Drosophila melanogaster Gapdh2 – Glyceraldehyde-3-phosphate dehydrogenase 2

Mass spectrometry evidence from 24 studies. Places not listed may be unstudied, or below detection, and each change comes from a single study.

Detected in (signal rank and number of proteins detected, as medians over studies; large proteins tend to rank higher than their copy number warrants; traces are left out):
• preblastoderm embryo extract  #7 of 2500 (1 study)
• prepupa  #18 of 6900 (1 study)
• larva  #16 of 5100 (2 studies)
• whole body  #20 of 3100 (3 studies, 14 to 180)
• head  #37 of 4600 (4 studies, 19 to 120)
• embryo  #24 of 1600 (1 study)
• S2 cells (Drosophila melanogaster with Cricket paralysis virus)  #23 of 1400 (1 study)
• S2 cells  #29 of 1400 (1 study)
• flight muscle  #55 of 2200 (1 study)
• midgut  #45 of 1400 (3 studies, 27 to 57)
• trachea  #47 of 700 (1 study)
• testis  #180 of 5700 (1 study)
• female reproductive tract  #420 of 1700 (1 study)
• male accessory gland  #540 of 1500 (1 study)

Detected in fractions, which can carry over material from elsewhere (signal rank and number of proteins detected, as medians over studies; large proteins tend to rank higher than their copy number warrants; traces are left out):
• brain, mitochondria  #23 of 2000 (1 study)
• L2-4 cells, cytoplasm  #40 of 3300 (1 study)
• L2-4 cells, membranes  #99 of 3900 (1 study)
• L2-4 cells, soluble nuclear extract  #120 of 3800 (1 study)
• L2-4 cells, chromatin  #130 of 3400 (1 study)
• L2-4 cells, final pellet  #390 of 3300 (1 study)
• Kc167 cells, nucleus  #880 of 3600 (1 study)

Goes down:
• salm knockdown vs wild type, in indirect flight muscles of adult Drosophila melanogaster: 3.1x (n=2)

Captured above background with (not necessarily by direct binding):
• Golgi Mgat2-TurboID vs cytosolic V5-TurboID labeling, in NeutrAvidin pull-downs of biotinylated proteins from fat body of Drosophila melanogaster larvae 6 h after wing imaginal disc ablation: 2.4x (n=3)
• ER BirA*G3-ER vs cytosolic V5-TurboID labeling, in NeutrAvidin pull-downs of biotinylated proteins from fat body of Drosophila melanogaster larvae 6 h after wing imaginal disc ablation: 3.2x (n=3)
• Golgi Mgat2-TurboID vs cytosolic V5-TurboID labeling, in NeutrAvidin pull-downs of biotinylated proteins from fat body of Drosophila melanogaster larvae 0 h after wing imaginal disc ablation: 3x (n=3)
• ER BirA*G3-ER vs cytosolic V5-TurboID labeling, in NeutrAvidin pull-downs of biotinylated proteins from fat body of Drosophila melanogaster larvae 0 h after wing imaginal disc ablation: 2.4x (n=3)
• Myc-GFP-Hakai long pull-down vs Myc-GFP alone, in GFP-trap pull-downs from Drosophila S2R+ cells: quantified only in Hakai long (n=2)
• SmD3::HA pull-down vs no-tag control, in anti-HA pull-downs from wing imaginal discs of third-instar Drosophila melanogaster larvae: 2.7x (n=4)

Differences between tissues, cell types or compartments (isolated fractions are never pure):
• jump muscle vs flight muscle, in Drosophila melanogaster: 11x lower (n=2)